Uncharacterized protein (M0XLI5) in Hordeum vulgare

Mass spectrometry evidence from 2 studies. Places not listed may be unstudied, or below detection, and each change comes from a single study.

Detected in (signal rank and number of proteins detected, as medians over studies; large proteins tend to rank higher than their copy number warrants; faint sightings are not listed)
root tip; #590 of 3900 (1 study)
root; #610 of 1900 (1 study)

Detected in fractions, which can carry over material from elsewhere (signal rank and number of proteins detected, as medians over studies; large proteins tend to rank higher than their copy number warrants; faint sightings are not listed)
root tip, chromosome-depleted fraction; #890 of 4200 (1 study)

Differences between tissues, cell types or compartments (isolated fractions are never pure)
shoot vs root, untreated, in Hordeum vulgare: quantified only in root control (n=3)